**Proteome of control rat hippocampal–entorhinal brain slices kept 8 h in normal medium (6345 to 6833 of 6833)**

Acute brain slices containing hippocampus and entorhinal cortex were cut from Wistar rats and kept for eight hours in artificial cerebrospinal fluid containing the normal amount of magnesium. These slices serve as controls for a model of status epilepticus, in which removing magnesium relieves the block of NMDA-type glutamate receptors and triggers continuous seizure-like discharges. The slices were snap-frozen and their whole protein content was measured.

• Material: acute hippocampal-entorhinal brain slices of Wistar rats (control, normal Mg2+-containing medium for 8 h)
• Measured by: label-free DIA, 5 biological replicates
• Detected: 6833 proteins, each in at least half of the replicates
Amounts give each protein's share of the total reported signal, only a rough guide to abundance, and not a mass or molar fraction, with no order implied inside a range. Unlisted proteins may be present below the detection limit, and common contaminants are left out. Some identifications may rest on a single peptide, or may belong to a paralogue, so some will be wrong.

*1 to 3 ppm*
• 2510039O18Rikl, Similar to RIKEN cDNA 2510039O18
• A0A096MK22, Dual-specificity phosphatase 14
• A0A0G2JW03, Phosphatidate phosphatase
• A0A0G2K410, AP complex subunit sigma
• A0A0G2K855, DNA repair endonuclease XPF-like
• A0A8I5ZSF5, Transmembrane protein 200A
• A0A8I5ZW76, TBC1 domain family, member 22B
• A0A8I6A0W5, CTR9 homolog, Paf1/RNA polymerase II complex component
• A0A8I6A2X2, RNA polymerase II subunit D
• A0A8I6A692, Phosphotyrosine interaction domain-containing 1
• A0A8I6AAB1, Kelch-like family member 5
• A0A8I6AC00, Sad1 and UNC84 domain-containing 2
• A0A8I6ACU6, Glucocorticoid-induced 1
• A0A8I6APA0, Nuclear receptor coactivator
• A0A8I6AZX8, Leucine-rich repeat-containing 75A
• A0A8I6GM74, AGBL carboxypeptidase 4
• A0A8J8Y8J8, Osteoclastogenesis-associated transmembrane protein 1
• Abca7, ATP-binding cassette sub-family A member 7
• Acbd4, Acyl-CoA-binding domain-containing protein 4
• Ace2, Angiotensin-converting enzyme 2
• Acss3, Acyl-CoA synthetase short-chain family member 3, mitochondrial
• Adam9, ADAM metallopeptidase domain 9
• Adamts4, A disintegrin and metalloproteinase with thrombospondin motifs 4
• Afmid, Kynurenine formamidase
• Ajap1, Adherens junction-associated protein 1
• Akap8, A-kinase anchor protein 8
• Akap9, A-kinase-anchoring protein 9
• Alg3, Dol-P-Man:Man(5)GlcNAc(2)-PP-Dol alpha-1,3-mannosyltransferase
• Alox15, Polyunsaturated fatty acid lipoxygenase ALOX15
• Ankrd17, Ankyrin repeat domain 17
• Ankrd27, Ankyrin repeat domain 27
• Ankrd34b, Ankyrin repeat domain 34B
• Ankrd44, Ankyrin repeat domain 44
• Ano1, Anoctamin
• Ap4b1, AP complex subunit beta
• Ap4m1, AP-4 complex subunit mu-1
• Arap2, ArfGAP with RhoGAP domain, ankyrin repeat and PH domain 2
• Arel1, Apoptosis-resistant E3 ubiquitin protein ligase 1
• Arhgef17, Rho guanine nucleotide exchange factor 17
• Arid1a, AT-rich interaction domain 1A
• Arnt2, Aryl hydrocarbon receptor nuclear translocator 2
• Asic2, Acid-sensing ion channel 2
• Atg14, Beclin 1-associated autophagy-related key regulator
• Atp11b, Phospholipid-transporting ATPase
• Atp11c, Phospholipid-transporting ATPase
• Atrnl1, Attractin-like 1
• Azi2, 5-azacytidine-induced protein 2
• B2RZ92, Fam151b protein
• B5DFI0, RNA cytidine acetyltransferase
• B5DFI4, Leucine-zipper-like transcription regulator 1
• B5DFL3, Integrin beta 1 binding protein 1 (Predicted), isoform CRA_a
• Baalc, Brain and acute leukemia cytoplasmic protein
• Bbs9, Bardet-Biedl syndrome 9
• Bfar, Bifunctional apoptosis regulator
• Bicd2, BICD cargo adaptor 2
• Bin2, Bridging integrator 2
• Bmpr1a, Bone morphogenetic protein receptor type-1A
• Bnip2, BCL2-interacting protein 2
• Bop1, Ribosome biogenesis protein BOP1
• Bpifa2, BPI fold-containing family A member 2
• Brap, BRCA1-associated protein
• Btbd9, BTB/POZ domain-containing protein 9
• Btf3l6, Transcription factor BTF3
• C1qa, Complement C1q subcomponent subunit A
• C2h1orf52, Similar to RIKEN cDNA 2410004B18
• C5h1orf50, Similar to chromosome 1 open reading frame 50
• Capn7, Calpain 7
• Card19, Caspase recruitment domain family, member 19
• Casd1, CAS1 domain-containing 1
• Ccdc28b, Coiled coil domain-containing 28B
• Ccdc91, Coiled-coil domain-containing protein 91
• Ccdc97, Coiled-coil domain-containing 97
• Ccn3, CCN family member 3
• Cd63, CD63 antigen
• Cdc42ep2, Cdc42 effector protein 2
• Cdc73, Parafibromin
• Cdk11b, Cyclin-dependent kinase 11B
• Cdk5r1, Cyclin-dependent kinase 5 activator 1
• Cdk9, Cyclin-dependent kinase 9
• Cers5, Ceramide synthase 5
• Chrm2, Muscarinic acetylcholine receptor M2
• Chrna4, Neuronal acetylcholine receptor subunit alpha-4
• Chrnb2, Neuronal acetylcholine receptor subunit beta-2
• Clec18a, C-type lectin domain family 18, member A
• Cmc4, Cx9C motif-containing protein 4
• Cntn6, Contactin-6
• Cntnap3, Contactin-associated protein family member 3
• Cobl, Protein cordon-bleu
• Cog7, Conserved oligomeric Golgi complex subunit 7
• Col15a1, Collagen type XV alpha 1 chain
• Cpsf1, Cleavage and polyadenylation-specific factor 1
• Cradd, CASP2 and RIPK1 domain containing adaptor with death domain (Predicted), isoform CRA_b
• Crppa, D-ribitol-5-phosphate cytidylyltransferase
• Csmd3, CUB and Sushi multiple domains 3
• Ctdsp1, Protein-serine/threonine phosphatase
• Cttnbp2nl, CTTNBP2 N-terminal like (Predicted), isoform CRA_a
• Cx3cl1, Fractalkine
• Cx3cr1, CX3C chemokine receptor 1
• Cyb5r2, NADH-cytochrome b5 reductase 2
• Cys1, Cystin 1
• D3ZK76, RIKEN cDNA 1110065P20 gene
• D3ZMB4, Immunoglobulin (CD79A)-binding protein 1b
• D4A3X1, Similar to hypothetical protein
• D4A4U2, Bardet-Biedl syndrome 1
• D4A908, MPV17 mitochondrial inner membrane protein-like
• D4ACS9
• Dcaf11, DDB1- and CUL4-associated factor 11
• Dda1, DET1- and DDB1-associated protein 1
• Dhps, Deoxyhypusine synthase
• Dhx32, DEAH-box helicase 32 (putative)
• Dnmt1, DNA (cytosine-5)-methyltransferase 1
• Dock6, Dedicator of cytokinesis 6
• Dock9, Dedicator of cytokinesis protein 9
• Dop1a, DOP1 leucine zipper-like protein A
• Dpf2, Dpf2 protein
• Dpp4, Dipeptidyl peptidase 4
• Dtymk, dTMP kinase
• Dus3l, tRNA-dihydrouridine(47) synthase [NAD(P)(+)]-like
• Dvl1, Segment polarity protein dishevelled homolog DVL-1
• Ece1, Endothelin-converting enzyme 1
• Ehbp1l1, EH domain-binding protein 1-like 1
• Ehhadh, Peroxisomal bifunctional enzyme
• Eif2b2, Translation initiation factor eIF2B subunit beta
• Eif4e2, Acetylcholine receptor subunit gamma
• Eif4ebp2, Eukaryotic translation initiation factor 4E-binding protein 2
• Eif4enif1, Eukaryotic translation initiation factor 4E nuclear import factor 1
• Elovl1, Elongation of very long chain fatty acids protein 1
• Enpp2, Autotaxin
• Entpd5, Ectonucleoside triphosphate diphosphohydrolase 5
• Ephb1, Ephrin type-B receptor 1
• Ercc1, ERCC excision repair 1, endonuclease non-catalytic subunit
• Exosc1, Exosome component 1
• Exosc5, Exosome component 5
• F6T7Z2, Transmembrane protein 119
• F7EYG9, Signal transducer and activator of transcription
• F7F533, Palmitoyltransferase
• F7F9I0, Hypoxia-inducible factor 1 subunit alpha inhibitor
• Fads6, Fatty acid desaturase 6
• Fam107a, Actin-associated protein FAM107A
• Fam171b, Family with sequence similarity 171, member B
• Fam174a, Membrane protein FAM174A
• Fen1, Flap endonuclease 1
• Fgd1, FYVE, RhoGEF and PH domain-containing 1
• Fip1l1, Pre-mRNA 3'-end-processing factor FIP1
• Fmc1, Protein FMC1 homolog
• Fndc3a, Fibronectin type III domain-containing 3a
• Frmpd3, FERM and PDZ domain containing 3
• Frs3, Fibroblast growth factor receptor substrate 3
• Fstl1, Follistatin-related protein 1
• Fut9, 4-galactosyl-N-acetylglucosaminide 3-alpha-L-fucosyltransferase 9
• Fzd2, Frizzled-2
• Galt, Galactose-1-phosphate uridylyltransferase
• Gemin5, Gem (nuclear organelle)-associated protein 5
• Gfod2, Glucose-fructose oxidoreductase domain-containing 2
• Gjb6, Gap junction protein
• Glra2, Glycine receptor subunit alpha-2
• Gng11, Guanine nucleotide-binding protein G(I)/G(S)/G(O) subunit gamma-11
• Gpatch11, G patch domain-containing protein 11
• Gpkow, G patch domain and KOW motifs
• Gpr107, Protein GPR107
• Gprasp2, G protein-coupled receptor associated sorting protein 2
• Gprin2, G protein-regulated inducer of neurite outgrowth 2
• Gpx7, Glutathione peroxidase
• Grk5, G protein-coupled receptor kinase 5
• Gtf2b, Transcription initiation factor IIB
• Gulp1, PTB domain-containing engulfment adapter protein 1
• Herc2, HECT-type E3 ubiquitin transferase
• Hexim1, Protein HEXIM1
• Hivep2, Human immunodeficiency virus type I enhancer-binding protein 2 homolog
• Hmgcll1, 3-hydroxy-3-methylglutaryl-CoA lyase, cytoplasmic
• Htr1b, 5-hydroxytryptamine receptor 1B
• Htra1, Serine protease HTRA1
• Idnk, Probable gluconokinase
• Igdcc4, Immunoglobulin superfamily, DCC subclass, member 4
• Igtp, Interferon gamma-induced GTPase
• Inpp5d, Phosphatidylinositol 3,4,5-trisphosphate 5-phosphatase 1
• Ints3, Integrator complex subunit 3
• Ints5, Integrator complex subunit 5
• Ipo13, Importin-13
• Irf2bp1, Interferon regulatory factor 2 binding protein 1 (Predicted)
• Irf2bp2, Interferon regulatory factor 2-binding protein 2
• Kank2, KN motif and ankyrin repeat domain-containing protein 2
• Kank4, KN motif and ankyrin repeat domains 4
• Kcna3, Potassium voltage-gated channel subfamily A member 3
• Kcnk9, Potassium channel subfamily K member 9
• Kcnmb4, Calcium-activated potassium channel subunit beta-4
• Kcnt1, Potassium channel subfamily T member 1
• Kctd17, Potassium channel tetramerization domain-containing 17
• Kctd3, Potassium channel tetramerization domain-containing 3
• Kctd6, Potassium channel tetramerisation domain containing 6 (Predicted)
• Kctd7, BTB/POZ domain-containing protein KCTD7
• Lgals8, Galectin-8
• Lipt1, Lipoyltransferase 1
• Lmod1, Leiomodin-1
• LOC108352348, Glyceraldehyde-3-phosphate dehydrogenase
• Lpin2, Phosphatidate phosphatase
• Lrrc24, Leucine-rich repeat-containing 24
• Lrrc8d, Volume-regulated anion channel subunit LRRC8D
• Lrrn1, Leucine-rich repeat neuronal protein 1
• Lsp1, Lymphocyte-specific protein 1
• M0RDT4, 60S ribosomal protein L19
• Maf1, Repressor of RNA polymerase III transcription MAF1 homolog
• Map3k10, Mitogen-activated protein kinase kinase kinase 10
• Mbnl1, Muscleblind-like-splicing regulator 1
• Megf8, Multiple epidermal growth factor-like domains protein 8
• Mepce, RNA methyltransferase
• Metap1d, Methionine aminopeptidase
• Mettl22, Methyltransferase-like 22
• Mfap1al1, Similar to microfibrillar-associated protein 1
• Mical1, [F-actin]-monooxygenase MICAL1
• Mical2, [F-actin]-monooxygenase MICAL2
• Mon1a, Vacuolar fusion protein MON1 homolog
• Morf4l2, Mortality factor 4-like protein 2
• Mrpl42, Large ribosomal subunit protein mL42
• Msh2, DNA mismatch repair protein Msh2
• Mt1, Metallothionein-1
• Mtcl1, Microtubule crosslinking factor 1
• Mterf2, Transcription termination factor 2, mitochondrial
• Mtfmt, Methionyl-tRNA formyltransferase, mitochondrial
• Mtg1, Mitochondrial GTPase 1
• Mtm1, Myotubularin
• Mtss1, MTSS I-BAR domain-containing 1
• Myo9a, Unconventional myosin-IXa
• Myorg, Myogenesis-regulating glycosidase
• Nabp2, SOSS complex subunit B1
• Ndfip1, NEDD4 family-interacting protein 1
• Nelfb, Negative elongation factor complex member B
• Nelfe, Negative elongation factor E
• Nemf, Nuclear export mediator factor
• Neu4, Exo-alpha-sialidase
• Nfkbib, NF-kappa-B inhibitor beta
• Nhsl3, Similar to mKIAA1522 protein
• Nicn1, Nicolin 1, tubulin polyglutamylase complex subunit
• Ninj1, Ninjurin-1
• Nipbl, Nipped-B protein
• Nkiras2, NFKB inhibitor interacting Ras-like protein 2 (Predicted), isoform CRA_a
• Nob1, RNA-binding protein NOB1
• Nol6, Nucleolar protein 6
• Nos1ap, Carboxyl-terminal PDZ ligand of neuronal nitric oxide synthase protein
• Nos3, Nitric oxide synthase 3
• Npy1r, Neuropeptide Y receptor type 1
• Nrsn1, Neurensin 1
• Nsg1, Neuronal vesicle trafficking-associated protein 1
• Ntan1, N-terminal asparagine amidase
• Nudt12, NAD-capped RNA hydrolase NUDT12
• Nup188, Nucleoporin 188
• Nup37, Nucleoporin 37
• O35410, Transcription factor USF-1
• O54777, PSD-95 binding protein
• O88960, Vesicle-fusing ATPase
• Os9, Protein OS-9
• Otud4, Ubiquitinyl hydrolase 1
• Oxct2a, Succinyl-CoA:3-ketoacid coenzyme A transferase 2A, mitochondrial
• P3h4, Endoplasmic reticulum protein SC65
• Parg, Poly(ADP-ribose) glycohydrolase
• Parp1, Poly [ADP-ribose] polymerase 1
• Paxx, PAXX, non-homologous end joining factor
• Pcif1, Phosphorylated CTD-interacting factor 1
• Pde4dip, Myomegalin
• Pds5b, Sister chromatid cohesion protein PDS5 homolog B
• Pex1, Peroxin-1
• Pex12, Peroxisome assembly protein 12
• Phactr2, Phosphatase and actin regulator 2
• Pigbos1, Protein PIGBOS1
• Pigq, Phosphatidylinositol glycan anchor biosynthesis, class Q
• Pik3c2a, Phosphatidylinositol 3-kinase, C2 domain containing, alpha polypeptide (Predicted), isoform CRA_a
• Pip5k1b, Phosphatidylinositol 4-phosphate 5-kinase type-1 beta
• Pip5kl1, Phosphatidylinositol-4-phosphate 5-kinase-like 1
• Plaat3, Phospholipase A and acyltransferase 3
• Pld2, Phospholipase D2
• Plekha7, Pleckstrin homology domain-containing A7
• Plod3, Multifunctional procollagen lysine hydroxylase and glycosyltransferase LH3
• Plxdc1, Plexin domain-containing 1
• Podxl, Podocalyxin
• Polr2m, DNA-directed RNA polymerase II subunit GRINL1A
• Ppp1r18, Protein phosphatase 1, regulatory subunit 18
• Ppp4r1, Serine/threonine-protein phosphatase 4 regulatory subunit 1
• Ppp4r2, Protein phosphatase 4, regulatory subunit 2
• Ppp4r3a, Protein phosphatase 4, regulatory subunit 3A
• Prcc, Papillary renal cell carcinoma (Translocation-associated) (Predicted)
• Prmt3, Protein arginine N-methyltransferase 3
• Prorp, Mitochondrial ribonuclease P catalytic subunit
• Prr18, Proline rich 18
• Psmb10, Proteasome subunit beta type-10
• Psme4, Proteasome activator subunit 4
• Ptp4a3, Protein tyrosine phosphatase 4A3
• Pxmp2, Peroxisomal membrane protein 2
• Q05485, Apodystriophin-3
• Q0ZFS7, 1-acylglycerol-3-phosphate O-acyltransferase 6 (Lysophosphatidic acid acyltransferase, zeta)
• Q5HZW9, Ecotropic viral integration site 2A
• Q6P691, C2 calcium-dependent domain-containing 2
• Q6T7Y2, Brain-specific K-Cl cotransporter KCC3a isoform
• Q99PJ8, Zinc finger protein 483
• R3hcc1, R3H domain and coiled-coil-containing 1
• Rab37, RAB37, member RAS oncogene family
• Rcsd1, RCSD domain-containing 1
• Rfx3, Regulatory factor X3
• Ric1, Protein RIC1 homolog
• Rint1, RAD50 interactor 1
• Rnf114, E3 ubiquitin-protein ligase RNF114
• Rnf121, Ring finger protein 121
• Rpp30, Ribonuclease P/MRP subunit p30
• Rsl1d1, Ribosomal L1 domain-containing protein 1
• Rtn2, Reticulon-2
• S100a9, Protein S100-A9
• Samd9, Sterile alpha motif domain-containing 9
• Samd9l, Sterile alpha motif domain-containing protein 9-like
• Sanbr, SANT and BTB domain regulator of class switch recombination
• Saraf, Store-operated calcium entry-associated regulatory factor
• Sdc2, Syndecan-2
• Sec22a, Vesicle-trafficking protein SEC22a
• Sec24d, SEC24 homolog D, COPII coat complex component
• Serpinb1b, Serine (or cysteine) peptidase inhibitor, clade B, member 1b
• Sf3b5, Splicing factor 3B subunit 5
• Sfr1, Swi5-dependent recombination DNA repair protein 1 homolog
• Sgsm2, Small G protein-signaling modulator 2
• Shb, SH2 domain-containing adaptor protein B
• Sil1, Nucleotide exchange factor SIL1
• Slc13a3, Na(+)/dicarboxylate cotransporter 3
• SLC16A2, Monocarboxylate transporter 8
• Slc25a40, Mitochondrial glutathione transporter SLC25A40
• Slc2a6, Solute carrier family 2 (Facilitated glucose transporter), member 6 (Predicted)
• Slc30a10, Solute carrier family 30, member 10
• Slc35e1, Solute carrier family 35 member E1
• Slc39a12, Solute carrier family 39 member 12
• Slc41a1, Solute carrier family 41 member
• Slc41a3, Solute carrier family 41 member 3
• Slc48a1, Heme transporter HRG1
• Slc5a5, Sodium/iodide cotransporter
• Smad1, Mothers against decapentaplegic homolog 1
• Smarcc1, SWI/SNF related, matrix associated, actin dependent regulator of chromatin, subfamily c, member 1 (Predicted), isoform CRA_a
• Smg1, Non-specific serine/threonine protein kinase
• Smg7, SMG7 nonsense mediated mRNA decay factor
• Smg9, Nonsense-mediated mRNA decay factor SMG9
• Smyd2, N-lysine methyltransferase SMYD2
• Snn, Stannin
• Snx25, Sorting nexin 25
• Spats2, Spermatogenesis-associated, serine-rich 2
• Spin1, Spindlin-1
• Spred2, Sprouty-related, EVH1 domain-containing protein 2
• Spry2, Protein sprouty homolog 2
• Srpk1, SFRS protein kinase 1
• Srxn1, Sulfiredoxin
• Ssbl1, Similar to Sjogren syndrome antigen B
• Ssr2, Translocon-associated protein subunit beta
• St3gal5, Lactosylceramide alpha-2,3-sialyltransferase
• Stag2, Stromal antigen 2
• Stard5, Similar to StAR-related protein 1-4E (Predicted), isoform CRA_a
• Stat6, Signal transducer and activator of transcription
• Stau1, Stau1 protein
• Sulf2, Extracellular sulfatase
• Sun1, Sad1 and UNC84 domain-containing 1
• Synpo2, Synaptopodin-2
• Syt13, Synaptotagmin-13
• Taf15, TATA-box-binding protein-associated factor 15
• Taf9/Taf9b, Transcription initiation factor TFIID subunit 9
• Tbc1d1, TBC1 domain family member 1
• Tbc1d19, TBC1 domain family, member 19
• Tbl1x, Transducin (Beta)-like 1 X-linked (Predicted)
• Tcf4, Transcription factor 4
• Tdrd7, Tudor domain-containing protein 7
• Telo2, Telomere length regulation protein TEL2 homolog
• Thoc2, THO complex subunit 2
• Thoc6, THO complex subunit 6 homolog
• Tle3, Transducin-like enhancer protein 3
• Tmem132e, Transmembrane protein 132E
• Tmem135, Transmembrane protein 135
• Tmem147, BOS complex subunit TMEM147
• Tmem214, Transmembrane protein 214
• Tmppe, Transmembrane protein with metallophosphoesterase domain
• Tnfrsf21, Tumor necrosis factor receptor superfamily member 21
• Tnrc6b, Trinucleotide repeat-containing adaptor 6B
• Tor1aip2, Torsin-1A-interacting protein 2
• Tor2a, Torsin-2A
• Trim25, Tripartite motif-containing 25
• Trim36, RING-type E3 ubiquitin transferase
• Trim56, RCG21693, isoform CRA_a
• Trip11, Thyroid hormone receptor interactor 11
• Trir, Telomerase RNA component interacting RNase
• Trpm3, Transient receptor potential cation channel, subfamily M, member 3
• Trrap, Transformation/transcription domain-associated protein
• Tspan5, Tetraspanin-5
• Ugcg, Ceramide glucosyltransferase
• Unc79, Unc-79 homolog, NALCN channel complex subunit
• Unkl, Unk-like zinc finger
• Upf3b, UPF3 regulator of nonsense transcripts homolog B (Yeast) (Predicted)
• Usp33, Ubiquitin carboxyl-terminal hydrolase
• Usp43, Ubiquitin-specific peptidase 43
• Vangl2, Vang-like protein 2
• Vhl, von Hippel-Lindau disease tumor suppressor
• Vrtn, Vertnin
• Vstm2b, Similar to contains transmembrane (TM) region (Predicted)
• Wdsub1, WD repeat, SAM and U-box domain-containing protein 1
• Wrnip1, ATPase WRNIP1
• Xkr6, XK-related protein 6
• Xpo4, Exportin 4
• Xrcc1, DNA repair protein XRCC1
• Xxylt1, Xyloside xylosyltransferase 1
• Yif1a, Protein YIF1
• Yy1, Transcription factor YY1
• Zbtb20, Zinc finger and BTB domain containing 20 (Predicted), isoform CRA_c
• Zc3hc1, Zc3hc1 protein
• Zfand1, Zinc finger AN1-type-containing 1
• Zfand5, AN1-type zinc finger protein 5
• Zfand6, AN1-type zinc finger protein 6
• Zfp592, Zinc finger protein 592
• Zfp771, Zinc finger protein 771
• Zfpl1, Zinc finger protein-like 1
• Zfr2, Zinc finger RNA-binding protein 2
• Zfyve28, Zinc finger FYVE-type-containing 28
• Zmym3, Zinc finger MYM-type containing 3
• Zrsr2-ps1, Zinc finger (CCCH type), RNA binding motif and serine/arginine rich 1

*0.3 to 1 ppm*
• Ankdd1b, Ankyrin repeat and death domain-containing 1B
• Ankrd50, Ankyrin repeat domain-containing 50
• Arhgef25, Rho guanine nucleotide exchange factor 25
• Arl6ip4, ADP-ribosylation factor-like protein 6-interacting protein 4
• Atrx, Transcriptional regulator ATRX
• C1qc, Complement C1q subcomponent subunit C
• Cdc123, Translation initiation factor eIF2 assembly protein
• Cgref1, Cell growth regulator with EF hand domain protein 1
• Chac2, Putative glutathione-specific gamma-glutamylcyclotransferase 2
• Cxcl12, Stromal cell-derived factor 1
• Cyp20a1, Cytochrome P450 20A1
• Dcn, Decorin
• Dcp1a, 5'-(N(7)-methylguanosine 5'-triphospho)-[mRNA] hydrolase
• Dnaaf5, Dynein, axonemal, assembly factor 5
• Dyrk1b, Dual-specificity kinase
• Efna3, Ephrin A3
• Enc1, Ectodermal-neural cortex 1
• ENSRNOG00000063112, DEP domain-containing protein
• F1LQW0, Transporter
• Immp2l, Mitochondrial inner membrane protease subunit
• Kdelr2, ER lumen protein-retaining receptor 2
• Ldlrap1, Low density lipoprotein receptor adapter protein 1
• Lrch2, Leucine-rich repeats and calponin homology (CH) domain containing 2
• Lrch3, Leucine-rich repeats and calponin homology domain-containing 3
• Lrrc14, Leucine-rich repeat-containing protein 14
• Man2a1, Alpha-mannosidase 2
• Map2k3, Mitogen-activated protein kinase kinase 3
• Mapkapk2, Non-specific serine/threonine protein kinase
• Mpp7, MAGUK p55 subfamily member 7
• Mtmr14, Myotubularin-related protein 14
• Myd88, Myeloid differentiation primary response protein MyD88
• Nadsyn1, Glutamine-dependent NAD(+) synthetase
• Nek6, Serine/threonine-protein kinase Nek6
• P2rx4, P2X purinoceptor 4
• Parp12, Poly (ADP-ribose) polymerase family, member 12
• Pbx1, PBX homeobox 1
• Pet100, PET100 cytochrome c oxidase chaperone
• Pf4, Platelet factor 4
• Pgpep1, Pyroglutamyl-peptidase 1
• Phactr4, Phosphatase and actin regulator 4
• Phlpp1, PH domain leucine-rich repeat protein phosphatase 1
• Prag1, Inactive tyrosine-protein kinase PRAG1
• Prr3, Proline-rich protein 3
• Q5XIE4, Ring finger and CHY zinc finger domain containing 1, isoform CRA_b
• Q9ERD1, Clusterin
• Rnf149, Ring finger protein 149
• Rnf185, E3 ubiquitin-protein ligase RNF185
• Satb2, DNA-binding protein SATB
• Slc22a4, Solute carrier family 22 member 4
• Slc36a1, Proton-coupled amino acid transporter 1
• Smim8, Small integral membrane protein 8
• Sowahc, Sosondowah ankyrin repeat domain family member C
• Spire2, Spire2 protein
• Stk11ip, Serine/threonine-protein kinase 11-interacting protein
• Sypl2, Mitsugumin 29 (Predicted)
• Tlcd3a, RCG33700, isoform CRA_b
• Tmem51, Similar to BC003277 protein (Predicted), isoform CRA_a
• Ttc8, Tetratricopeptide repeat domain 8
• Vrk1, VRK serine/threonine kinase 1
• Vwa5b2, von Willebrand factor A domain-containing 5B2
• Whrn, Whirlin
• Zfp37, Zinc finger protein 37
• Zfp598, RING-type E3 ubiquitin transferase
• Zhx3, Zinc fingers and homeoboxes protein 3
• Znf22, Zinc finger protein 22
• Znf830, Zinc finger protein 830

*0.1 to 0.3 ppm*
• A0A8I6AAF6, SLC35A4 upstream open reading frame protein-like
• D3ZDJ6, V-set and transmembrane domain-containing 2-like
• Dido1, Death inducer-obliterator 1
• Hspbap1, HSPB1-associated protein 1
• Pawr, PRKC apoptosis WT1 regulator protein
• Rasip1, Ras interacting protein 1
• Slc7a6, Solute carrier family 7 member 6
• Stradb, STE20-related adaptor beta
• Yaf2, YY1-associated factor 2

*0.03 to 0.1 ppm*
• Rybp, RING1 and YY1-binding protein

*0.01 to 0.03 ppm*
• B4galt3, Beta-1,4-galactosyltransferase 3